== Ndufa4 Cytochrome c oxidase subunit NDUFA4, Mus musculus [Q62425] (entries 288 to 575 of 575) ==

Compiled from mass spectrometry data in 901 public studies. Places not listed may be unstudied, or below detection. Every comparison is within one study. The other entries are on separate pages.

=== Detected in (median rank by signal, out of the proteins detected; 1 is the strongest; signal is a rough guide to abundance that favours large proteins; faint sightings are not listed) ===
cancer-associated fibroblasts	no. 1300 of 5500 (1 study)
somites	no. 1500 of 7500 (1 study)
natural killer cells	no. 1200 of 4600 (1 study)
bone marrow neutrophils	no. 1100 of 3400 (3 studies, 340 to 1600)
pericytes	no. 1300 of 5000 (1 study)
iKras PDAC cells	no. 1300 of 5100 (1 study)
reprogrammed hepatocytes	no. 1100 of 3800 (1 study)
anterior presomitic mesoderm	no. 1600 of 7500 (1 study)
urine	no. 840 of 2000 (1 study)
middle cerebral artery	no. 620 of 1100 (1 study)
small mesenteric artery	no. 640 of 1100 (1 study)
kidney abscess (Mus musculus with Staphylococcus aureus)	no. 900 of 2100 (1 study)
cortical thymic epithelial cells	no. 1100 of 2900 (1 study)
aortic arch	no. 900 of 1900 (2 studies, 740 to 1100)
MutuDC cells	no. 1700 of 6400 (1 study)
forepaw	no. 1200 of 3500 (1 study)
lymph node T cells	no. 1700 of 7000 (1 study)
lung neutrophils	no. 1300 of 3800 (1 study)
posterior presomitic mesoderm	no. 1800 of 7400 (1 study)
lineage-negative bone marrow cells	no. 1400 of 4000 (1 study)
spinal cord macrophages	no. 2000 of 8400 (1 study)
blood myeloid cells	no. 1700 of 6000 (1 study)
tear fluid	no. 720 of 1100 (1 study)
liver sinusoidal endothelial cells	no. 1800 of 6500 (1 study)
glomerular endothelial cells	no. 1500 of 4000 (1 study)
sperm	no. 1500 of 4200 (3 studies, 580 to 1600)
synovial fluid cells	no. 1400 of 3100 (1 study)
Th17 cells	no. 2000 of 6000 (1 study)
cardiac endothelial cells	no. 1200 of 2100 (1 study)
cortical cultures	no. 1800 of 4200 (1 study)
embryo head	no. 2400 of 7400 (1 study)
pulmonary artery smooth muscle cells	no. 1300 of 2200 (1 study)
lung fibroblasts	no. 2400 of 7100 (1 study)
muscle satellite cells	no. 1500 of 2700 (1 study)
saliva	no. 1500 of 2700 (1 study)
ML-1 cells	no. 2500 of 7000 (1 study)
round spermatids	no. 2400 of 6100 (2 studies, 1400 to 3500)
MEF cells	no. 2200 of 5100 (1 study)
alveolar type 2 cells	no. 2000 of 3700 (1 study)
mesangial cells	no. 1900 of 3500 (1 study)
cortical cultures (Mus musculus with Human alphaherpesvirus 1)	no. 2100 of 4100 (1 study)
cortical neurons (Mus musculus with West Nile virus)	no. 2300 of 4800 (1 study)
Th2 cells	no. 2900 of 7200 (2 studies, 1200 to 4700)
cytotoxic T cells	no. 2800 of 6600 (5 studies, 1700 to 4400)
T-cell blasts	no. 2400 of 4100 (1 study)
liver endothelial cells	no. 2500 of 4100 (1 study)
colon (Mus musculus with Citrobacter rodentium)	no. 2700 of 4700 (1 study)
podocytes	no. 3100 of 5500 (2 studies, 1900 to 4300)
tenocytes	no. 3500 of 6200 (1 study)
activated splenocytes	no. 3300 of 5000 (1 study)

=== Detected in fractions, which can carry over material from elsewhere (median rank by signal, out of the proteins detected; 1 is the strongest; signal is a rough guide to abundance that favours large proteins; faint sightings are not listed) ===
striatum, synaptic membranes	no. 20 of 2700 (2 studies, 18 to 21)
bone marrow, membranes	no. 43 of 8500 (1 study)
kidney, nuclear extract	no. 40 of 7200 (1 study)
striatum, synaptic mitochondria	no. 27 of 1000 (1 study)
heart, decellularized extracellular matrix	no. 53 of 2600 (1 study)
liver, nuclear extract	no. 100 of 6500 (1 study)
skeletal muscle, insoluble fraction	no. 59 of 1800 (1 study)
brain and spinal cord, myelin	no. 95 of 4400 (1 study)
kidney tubular epithelial cells, mitochondria	no. 55 of 1400 (1 study)
inferior colliculus, synaptosome-enriched P2 fraction	no. 100 of 4700 (1 study)
heart, mitochondria	no. 46 of 890 (15 studies, middle half 28 to 65)
prefrontal cortex, synaptic membranes	no. 86 of 3100 (1 study)
brain, mitochondria	no. 80 of 2400 (3 studies, 8 to 90)
kidney, mitochondria	no. 66 of 1600 (1 study)
hippocampus, autophagic vesicles	no. 73 of 1800 (1 study)
brown adipose tissue, mitochondria	no. 60 of 1100 (6 studies, 41 to 180)
skeletal muscle, mitochondria	no. 46 of 680 (2 studies, 45 to 48)
hippocampus, synaptosomes	no. 130 of 3900 (6 studies, 23 to 640)
heart, membranes	no. 130 of 3800 (2 studies, 17 to 240)
heart, integral membranes	no. 87 of 1100 (1 study)
skeletal muscle, soluble fraction	no. 150 of 3100 (1 study)
liver, membranes	no. 160 of 3500 (1 study)
sciatic nerve, myelin	no. 85 of 1000 (1 study)
brown adipocytes, mitochondria	no. 160 of 3200 (1 study)
mesothelial cells, membranes	no. 220 of 6000 (1 study)
synaptosomes	no. 150 of 2300 (2 studies, 140 to 170)
cerebral cortex, synaptosomes	no. 270 of 6400 (2 studies, 200 to 330)
cerebellum, synaptic membranes	no. 180 of 3000 (1 study)
frontal cortex, synaptosomes	no. 190 of 3000 (1 study)
striatum, synaptosomes	no. 240 of 4300 (2 studies, 230 to 250)
skeletal muscle, myofibrillar fraction	no. 120 of 1100 (1 study)
brain, mitochondrial-derived vesicles	no. 70 of 330 (1 study)
liver, cytoplasm	no. 320 of 6600 (1 study)
liver, mitochondria	no. 180 of 2000 (7 studies, 54 to 560)
brain, synaptosomes	no. 180 of 1800 (1 study)
brain, extracellular vesicles	no. 150 of 1300 (3 studies, 140 to 630)
gastrocnemius muscle, soluble fraction	no. 280 of 4300 (1 study)
hippocampus, P2 membrane fraction	no. 240 of 2900 (1 study)
small intestinal epithelial cells, membranes	no. 370 of 6400 (1 study)
retina photoreceptor segments, photoreceptor segments	no. 260 of 3000 (1 study)
brain, myelin	no. 140 of 840 (4 studies, 74 to 190)
GT1-7 cells, light organelle pellet	no. 300 of 3500 (1 study)
cerebral cortex, synaptic membranes	no. 170 of 1100 (1 study)
spinal cord, insoluble fraction	no. 320 of 3800 (1 study)
B16-F10 cells, protein aggregates	no. 190 of 1400 (1 study)
hepatic stellate cells, membranes	no. 330 of 3900 (1 study)
brain, synaptic vesicles	no. 300 of 3100 (1 study)
cortical neuron soma, soma	no. 420 of 5800 (1 study)
hippocampus, plaque penumbra 2	no. 120 of 440 (1 study)
Neuro-2a cells, soluble fraction	no. 200 of 1300 (1 study)
pancreas, peptide fraction (molecular weight cut-off filtrate)	no. 120 of 470 (1 study)
splenic dendritic cells, intracellular compartment	no. 220 of 1500 (1 study)
brain, peptide fraction (molecular weight cut-off filtrate)	no. 140 of 630 (1 study)
retina, membranes	no. 310 of 2600 (2 studies, 120 to 490)
stem cells, chromatin	no. 400 of 4300 (1 study)
GT1-7 cells, mitochondria	no. 380 of 3400 (1 study)
hippocampus, synaptic membranes	no. 350 of 2900 (1 study)
skeletal muscle, integral membranes	no. 220 of 1100 (1 study)
primary hepatocytes, culture medium	no. 370 of 2900 (1 study)
brain, synaptoneurosomes	no. 460 of 4300 (1 study)
kidney, integral membranes	no. 300 of 1700 (1 study)
Engelbreth-Holm-Swarm sarcoma, extracellular matrix	no. 300 of 1600 (1 study)
lung, nuclear extract	no. 680 of 7400 (1 study)
cerebral cortex, synaptic fraction	no. 320 of 1700 (1 study)
intestinal organoids, mitochondria	no. 420 of 2700 (1 study)
embryonic stem cells, nucleus	no. 660 of 6700 (1 study)
cerebellar neurons, axons	no. 280 of 1100 (1 study)
pluripotent stem cells, chromatin	no. 640 of 5600 (1 study)
iKras PDAC cells, OOPS organic phase	no. 450 of 2800 (1 study)
striatum synaptosomes, synaptosomes	no. 440 of 2500 (1 study)
cerebral cortex, synaptoneurosomes	no. 690 of 5500 (2 studies, 270 to 1100)
embryonic stem cells, mitotic chromosomes	no. 540 of 3100 (1 study)
C2C12 cells, cytoplasm	no. 840 of 6900 (1 study)
lung, soluble fraction	no. 440 of 1900 (1 study)
gonadal white adipocytes, culture medium	no. 850 of 6900 (1 study)
lung, insoluble fraction	no. 460 of 2000 (1 study)
cortical neurons, membranes	no. 460 of 1900 (1 study)
cortical neuron neurites, neurites	no. 730 of 4500 (1 study)
embryonic stem cells, nuclear extract	no. 690 of 3800 (1 study)
RAW264.7 cells, phagosomes	no. 600 of 2800 (1 study)
tail tendon, soluble fraction	no. 600 of 2600 (1 study)
brain microvessels, microvascular fragments	no. 1200 of 9100 (1 study)
embryonic fibroblasts, membranes	no. 800 of 3700 (1 study)
cerebral cortex, cytosol	no. 1200 of 8200 (1 study)
brain, nucleus	no. 780 of 3100 (1 study)
heart left ventricle, soluble fraction	no. 880 of 3800 (1 study)
hippocampus, cytosol	no. 1600 of 7800 (1 study)

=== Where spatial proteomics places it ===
mitochondrion	cortical neurons, liver, E14TG2a cells, RAW264.7 cells

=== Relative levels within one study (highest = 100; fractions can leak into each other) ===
heart mitochondria 100, kidney mitochondria 28, liver mitochondria 22, brown adipose tissue mitochondria 18
right ventricle 100, left ventricle 79, left atrium 39, right atrium 38
heart 100, kidney 61, skeletal muscle 59, telencephalon 50, down to lung 24
kidney 100, lung 47, spleen 13, thymus 8
MII oocytes 100, late 2-cell embryo 67, 4-cell embryo 63, 8-cell embryo 62, down to late 1-cell embryo 46
skeletal muscle 100, muscle-tendon junction 68, tendon 39
BV-2 cells 100, microglia 92, cultured microglia 21
heart 100, skeletal muscle 36, brain 21, stomach 17, down to small intestine 2
dorsal spinal cord 100, sciatic nerve 27, dorsal root ganglion 21, paw skin 9
fractions of neural stem cells: nucleus 100, whole 85, cytosol 43
retina 100, cone photoreceptors 89, rod photoreceptors 32
fractions of 4T1 cells: blebbisomes 100, 2800 g pellet 41, large extracellular vesicles 9, motile vesicles 7, down to small extracellular vesicles 1

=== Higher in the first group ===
activated vs naive — primary B cells from mouse lymph nodes — 1.8x (n=3)
voluntary wheel running vs sedentary, female mice at ZT4 — biceps femoris muscle of young mice — 1.7x (n=3)
mTOR inhibitor (5 days) vs normal E4.5 — single pre-implantation mouse embryos — 1.8x (n=4)
CPT1 inhibitor vs none, both under mTOR inhibitor for 5 days — single pre-implantation mouse embryos — 1.8x (n=4)
LPS plus dexamethasone vs LPS alone (24 h) — bone marrow-derived macrophages differentiated in vitro with M-CSF from C57BL/6J mice — 1.7x (n=4)
Lamp2a knockout vs wild type — cortex and hippocampus of mouse brain — 1.6x (n=3)
4 weeks vs 1 week of age — brain of C57BL/6J mice — 2.6x (n=9)
CYLD-deficient vs wild-type, day 3 of reprogramming — mouse embryonic fibroblasts and early iPSC colonies during reprogramming with Yamanaka factors — 2.1x (n=3)
CYLD-deficient vs wild-type, day 4 of reprogramming — mouse embryonic fibroblasts and early iPSC colonies during reprogramming with Yamanaka factors — 1.9x (n=3)
chronic restraint stress vs no stress, both on Western diet — frontal cortex of adult male C57BL/6 mice — 2.5x (n=8)
72 h vs 0 h — mouse embryonic stem cell-derived gastruloids — 1.6x (n=3)
Pam3CSK4 priming then transfected Kdo2-lipid A vs untreated — immortalized bone-marrow-derived macrophages from mice — 2.5x (n=3)
4 weeks vs 1 week of age — kidney of C57BL/6J mice — 3.3x (n=10)
4 weeks vs 1 week of age — liver of C57BL/6J mice — 1.8x (n=10)
32 °C vs 37 °C, both in 350 mOsm/l medium — quiescent primary lung fibroblasts from mice, grown to confluence in culture — 1.7x (n=2)
osmotic stress (sucrose 450 mosm/L, 24 h) vs control medium, both mock transfected — mouse embryonic fibroblast (MEF) cells — 1.6x (n=5)
Ndufs4 knockout vs non-targeting control — allograft tumors of mouse melanoma cells grown in C57BL/6 mice — 1.5x (n=4)
E15.5 vs E14 — neocortex lysate of CD-1 mice — 1.5x (n=3)
cycloheximide vs control — mouse NIH/3T3 fibroblasts — 1.7x (n=4)
round spermatids vs late diplotene spermatocytes — sorted male germ cells from mouse testis — 19x (n=3)
zygotene vs leptotene spermatocytes — sorted male germ cells from mouse testis — 1.6x (n=3)
cold (5 °C) vs thermoneutral (30 °C), 3 weeks — subcutaneous white adipose tissue of male C57BL/6J mice — 4.4x (n=5)
smooth muscle-specific LRP1 knockout vs wild type — superior mesenteric artery of 14-week-old mice — 2.5x (n=4)
human aromatase overexpression (AROM+) vs wild type — testis of 11-month-old male mice — 1.6x (n=3)
Mov10l1 conditional knockout vs littermate control — testes of adult mice — 2x (n=5)
NHWD870 (4 mg/kg, 3 weeks) vs untreated — testis of six-week-old male C57 mice — 1.4x (n=3)
5% protein vs 20% protein diet, both high-carbohydrate, wild type — white adipose tissue of mice — 2.4x (n=4)

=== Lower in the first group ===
LPS + IL-4 stimulation vs naive — primary B cells from mouse lymph nodes, activated in culture — 1.7x (n=3)
TLR9 ligand added vs none, in wild-type B cells stimulated with anti-IgM and anti-CD40 — splenic CD23+ B cells from mice, purified and stimulated in vitro — 2.3x (n=4)
TLR9 ligand added vs none, in Rock1 knockout B cells stimulated with anti-IgM and anti-CD40 — splenic CD23+ B cells from mice, purified and stimulated in vitro — 2.1x (n=4)
anti-CD40 + IL-4 (40 h) vs naive — B cells purified from lymph nodes of adult C57BL/6 mice — 1.8x (n=3)
anti-IgM + anti-CD40 (40 h) vs naive — B cells purified from lymph nodes of adult C57BL/6 mice — 1.6x (n=3)
anti-IgM + anti-CD40 + IL-4 (40 h) vs naive — B cells purified from lymph nodes of adult C57BL/6 mice — 2.4x (n=3)
anti-IgM + IL-4 (40 h) vs naive — B cells purified from lymph nodes of adult C57BL/6 mice — 2x (n=3)
blastocyst vs full-grown oocyte — blastocysts from C57BL/6J female x PWK/PhJ male mice, cultured in vitro from 8-cell embryos vs full-grown oocytes of C57BL/6J female mice — 6.5x (n=2)
LPS (24 h) vs untreated, wild type — bone marrow-derived macrophages from mice — 2.5x (n=3)
LPS (48 h) vs untreated, wild type — bone marrow-derived macrophages from mice — 2.5x (n=3)
germline Ucp1 knockout vs wild type — brown adipose tissue of adult mice — 2.2x (n=8)
FOXK1 overexpression vs empty vector, both activated with CD3/CD28 for 48 h — primary CD4+ T cells from mice transduced with a Foxk1 vector vs primary CD4+ T cells from mice transduced with an empty vector — 1.8x (n=4)
CD3/CD28 stimulation for 48 h vs not stimulated, Foxk1 knockout — CD8+ T cells from wild-type mice — 2.4x (n=4)
epithelial Dhps deletion vs floxed control, both infected with Citrobacter rodentium — isolated colonic epithelial cells of mice — 1.6x (n=3)
wild-type C. rodentium-attached cells (6 dpi) vs uninfected — EpCAM+ colonic epithelial cells sorted from distal colon of C57BL/6 mice — 1.4x (n=3)
Usp30 knockout vs wild type, IL-2 maintained — in vitro activated cytotoxic T lymphocytes from mouse, maintained in IL-2 — 4.4x (n=4)
Usp30 knockout vs wild type, both restimulated with anti-CD3 for 4.5 h — in vitro activated cytotoxic T lymphocytes from mouse, maintained in IL-2 — 3.9x (n=4)
Usp30 knockout vs wild type, both restimulated with anti-CD3 for 4.5 h plus cycloheximide — in vitro activated cytotoxic T lymphocytes from mouse, maintained in IL-2 — 4.5x (n=4)
72 h of epiblast-like cell induction vs untreated — mouse embryonic stem cells (E14TG2a) differentiated towards epiblast-like cells — 1.8x (n=4)
PD0325901 only (CHIR99021 withdrawn) for 3 days vs 2iL — mouse E14Tg2a embryonic stem cells — 1.6x (n=3)
epiblast-like cells (48 h differentiation) vs naive embryonic stem cells, both wild type — epiblast-like cells differentiated for 48 h from mouse J1 embryonic stem cells vs naive mouse J1 embryonic stem cells cultured in 2i/LIF — 1.6x (n=3)
8 weeks high-fat diet vs 8 weeks regular chow — epididymal visceral white adipose tissue of mice — 2.5x (n=5)
4 weeks high-fat diet then 4 weeks chow vs 8 weeks regular chow — epididymal visceral white adipose tissue of mice — 1.6x (n=5)
COX10 knockout vs wild type — gastrocnemius muscle of adult male mice — 3.4x (n=3)
Ssbp1 knockout vs control — ultrapure mitochondria isolated from hearts of 11-week-old mice — 2.8x (n=5)
Ssbp1 knockout vs control — ultrapure mitochondria isolated from hearts of 17-week-old mice — 4.1x (n=5)
heterozygous Chchd10 mutant knock-in vs wild type — heart tissue of mice — 2.7x (n=4)
cardiac-specific Cox10 knockout vs wild type — heart of young mice — 3.4x (n=5)
Polrmt knockout vs control — Percoll-purified mitochondria from hearts of mice — 3x (n=9)
Tfam knockout vs control — Percoll-purified mitochondria from hearts of mice — 4.9x (n=2)
Mterf4 knockout vs control — Percoll-purified mitochondria from hearts of mice — 8.5x (n=4)
Lrpprc knockout vs control — Percoll-purified mitochondria from hearts of mice — 7.5x (n=3); this study has 2 more such comparisons
Rbm20 P635L knock-in vs wild type — NP-40 soluble fraction of left ventricles of 14-17 week old mice — 1.4x (n=6)
Rbm20 R636Q knock-in vs wild type — NP-40 soluble fraction of left ventricles of 14-17 week old mice — 1.6x (n=6)
LPS (6 h) vs untreated — immortalized mouse macrophages (wild type) — 1.6x (n=3)
LPS (24 h) vs untreated — immortalized mouse macrophages (wild type) — 1.7x (n=3)
LPS (24 h) vs untreated, in MARCKS knockout cells — immortalized mouse macrophages with CRISPR MARCKS knockout — 1.6x (n=3)
high-fat diet-induced obesity vs chow-fed control — inguinal white adipose tissue of adult male C57BL/6J mice — 2.1x (n=5)
differentiated enterocyte-like state (Wnt inhibition with IWP-2) vs crypt-like state (Wnt stimulation with CHIR99021) — mini-gut organoids grown from mouse Lgr5+ intestinal stem cells in Matrigel — 1.9x (n=3)
differentiated (Wnt inhibition, IWP-2) vs crypt-like (Wnt stimulation, CHIR99021) — mini-gut organoids grown in Matrigel from mouse Lgr5+ intestinal stem cells — 1.8x (n=3)
unilateral ureteral obstruction vs sham operation — kidney of adult mice — 4.5x (n=5)
young plasma sEV injection vs PBS injection — kidney of 21-month-old male C57BL/6J mice — 1.4x (n=4)
postnatal day 1 vs embryonic day 15.5, wild type — whole lenses of postnatal day 1 C57BL/6J mice vs whole lenses of embryonic day 15.5 C57BL/6J mice — 1.6x (n=3)
postnatal day 30 vs postnatal day 1, wild type — whole lenses of postnatal day 30 C57BL/6J mice vs whole lenses of postnatal day 1 C57BL/6J mice — 1.5x (n=3)
Apc/Smad4 intestinal cancer cachexia vs wild-type littermates, females — liver of C57BL/6N-background mice — 1.4x (n=2)
Apc/Smad4 intestinal cancer cachexia vs wild-type littermates, males — liver of C57BL/6N-background mice — 1.4x (n=2)
SEKI melanoma xenograft cachexia vs tumour-free controls, females — liver of BALB/c nude mice — 1.4x (n=2)
CCl4 vs olive oil control — liver of male C57BL/6 mice — 1.3x (n=3)
MYC-driven hepatocellular carcinoma (MYC on) vs normal liver (MYC off) — liver of LAP-tTA/tetO-MYC mice — 4.2x (n=9)
IMT vs vehicle, both on a chow diet — liver tissue of adult male C57BL/6N mice on a chow diet — 2.9x (n=3)
IMT vs vehicle, both on a high-fat diet — liver tissue of adult male C57BL/6N mice on a high-fat diet — 2.4x (n=3)
IMT vs vehicle, both on a chow diet — ultrapure mitochondria isolated from liver of adult male C57BL/6N mice on a chow diet — 2.8x (n=3)
IMT vs vehicle, both on a high-fat diet — ultrapure mitochondria isolated from liver of adult male C57BL/6N mice on a high-fat diet — 2.9x (n=3)
advanced NASH (fibrotic) vs normal — liver of mice — 1.8x (n=8)
liver-specific Lonp1 knockout vs wild type — liver of mice — 2x (n=3)
hepatocyte-specific Atg7 knockout vs control — cytoplasmic fraction of livers from 3-month-old C57BL/6 mice — 1.5x
Neisseria OMVs (50 µg/mL, 24 h) vs PBS — mouse macrophages in culture — 5x (n=3)
LPS (100 ng/ml, 24 h) vs untrained — macrophages differentiated in culture from mouse Hoxb8 progenitors with M-CSF — 2.1x (n=4)
tetrathiomolybdate (48 h) vs untreated — mouse EO771.ML1 mammary tumour cells — 2x
24 h activation with anti-CD3/CD28 vs resting, young mice — naive CD4+ T cells purified from spleens of mice — 1.6x (n=3)
anoxia vs normoxia, both in soft collagen matrix — NIH 3T3 mouse fibroblasts embedded in 3D collagen type I matrices — 2.4x (n=3)
anoxia vs normoxia, both in stiff collagen matrix — NIH 3T3 mouse fibroblasts embedded in 3D collagen type I matrices — 2x (n=3)
Mfn2 knockout vs control, at 8 weeks — YFP-high sorted Purkinje neurons of mice — 1.7x (n=3)
IFN-γ activation vs resting — phagosomes isolated from RAW264.7 mouse macrophages — 1.9x (n=3)
Pkp2 conditional knockout vs control — right ventricle of mice — 1.6x (n=5)
CAG-TFAM overexpression vs control — skeletal muscle of C57BL/6N mice — 3.9x (n=4)
skin incision vs sham — skin of mice — 2x (n=3)
zileuton vs vehicle gel, both with imiquimod — back skin of adult mice — 1.8x (n=6)
early diplotene vs late pachytene spermatocytes — sorted male germ cells from mouse testis — 7.3x (n=3)
fluvastatin pre-treatment vs none, both LPS + IL-4 in normal medium — splenic B cells from adult C57BL/6J mice — 1.8x (n=4)
PolgA mtDNA mutator vs wild type, both sedentary — striatum of 30-week-old male mice — 1.4x (n=4)
R6/2 vs non-carrier, both with astrocyte-targeted ZFP — striatum of mice — 1.5x (n=3)
high-fat diet vs control diet — visceral white adipose tissue of adult male C57BL/6 mice — 1.5x (n=6)

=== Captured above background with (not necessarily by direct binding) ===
wild-type bait pull-down vs control pull-down — affinity pull-downs from cultured mouse cells — 3.5x (n=3)
TUBA4A pull-down vs GFP alone — affinity pull-downs from cultured mouse cells — quantified only in TUBA4A bait (n=8)
ATG7(2) pull-down vs empty vector pull-down — anti-FLAG pull-downs from Atg7 knockout mouse embryonic fibroblasts — 16x (n=3)
Mta3-FLAG pull-down vs untagged control pull-down — anti-FLAG pull-downs from nuclear extracts of mouse E14 embryonic stem cells — 2.1x (n=3, technical repeats)
GST-Zfp697 pull-down vs GST alone — GST pull-downs from nuclear extracts of livers of adult male C57BL/6N mice — 3.3x (n=3)
anti-Z-AAT immunoprecipitation in PiZ mice vs in wild-type mice — anti-human alpha-1 antitrypsin immunoprecipitates from livers of male C57BL/6J mice — 12x (n=4)
anti-p62/SQSTM1 immunoprecipitation in PiZ mice vs in PiZ mice lacking p62/SQSTM1 — anti-p62/SQSTM1 immunoprecipitates from livers of male C57BL/6J mice — quantified only in p62 IP PiZ (n=4)
BMAL1 pull-down vs IgG control, ZT7 — chromatin immunoprecipitates from formaldehyde-crosslinked lung of C57BL/6N mice — quantified only in BMAL1 ZT7 (n=3)
CLOCK pull-down vs IgG control, ZT7 — chromatin immunoprecipitates from formaldehyde-crosslinked lung of C57BL/6N mice — quantified only in CLOCK ZT7 (n=3)
B2 SINE 5' fragment RNA pull-down vs biotin-only pull-down — sciatic nerve axoplasm of mice, pulled down with biotinylated RNA — 3.7x (n=3)
B2 SINE 3' fragment RNA pull-down vs biotin-only pull-down — sciatic nerve axoplasm of mice, pulled down with biotinylated RNA — 3x (n=3)

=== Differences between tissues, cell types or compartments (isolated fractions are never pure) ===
MoVes vs small EVs — extracellular vesicles from mouse 4T1 breast cancer cells — 7.6x higher (n=3)
FnBPA5-positive vs FnBPA5-negative regions — Salmonella-infected cecal mucosa of adult C57BL/6 mice, laser-capture microdissected, day 3 after infection — 2.4x lower (n=4)
secretory progenitors and deep crypt secretory cells vs stem cells — Mus musculus — 1.7x higher (n=3)
GFP-positive interneurons vs GFP-negative cells, both from sham mice — Mus musculus — 1.7x higher (n=6)
dorsal spinal cord vs dorsal root ganglia — Mus musculus — 4.8x higher (n=6)
heart vs brown adipose tissue — Mus musculus mitochondria — 6.1x higher (n=5)
heart vs skeletal muscle — Mus musculus — 1.7x higher (n=4)
kidney vs brain — Mus musculus — 1.6x higher (n=2)
kidney vs liver, ZT4 — Mus musculus nuclear extract — 1.8x higher (n=3)
kidney vs liver, ZT7 — Mus musculus nuclear extract — 2.3x higher (n=3)
abscess vs cortex, 4 days post infection — Mus musculus — 3.9x lower (n=3)
abscess vs cortex, 10 days post infection — Mus musculus — quantified only in Cortex 10 dpi (n=2)
left atrium vs left ventricle — heart tissue of mice — 1.7x lower (n=3)
liver vs heart — Mus musculus mitochondria — 4.7x lower (n=5)
liver vs kidney — Mus musculus — 1.6x lower (n=4)
lung vs kidney — Mus musculus — 2.4x lower (n=3)
lung vs liver, ZT7 — Mus musculus nuclear extract — 6.4x lower (n=3)
lung vs liver, ZT10 — Mus musculus nuclear extract — 7.6x lower (n=3)
nucleus vs cytosol — mouse neural stem cells — 2x higher (n=4)
pDC vs cDC1 — Mus musculus — 2.1x lower (n=4)
preCFU-E vs preMegE, both wild type — Mus musculus — 1.6x higher (n=3)
outer nuclear layer vs photoreceptor segments, in control mice — Mus musculus — 17x lower (n=6)
right atrium vs right ventricle — heart tissue of mice — 2.7x lower (n=3)
tendon vs central muscle — soleus muscle of mice, dissected into parts — 3.1x lower (n=4)
thymus vs spleen — Mus musculus — 1.8x lower (n=3)

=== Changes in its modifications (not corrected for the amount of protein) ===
Y66 phosphotyrosine (Q62425): Fgfr2 lacking exon 18 vs full-length Fgfr2 — mouse NMuMG mammary epithelial cells stably expressing the indicated construct — 1.9x higher (n=3)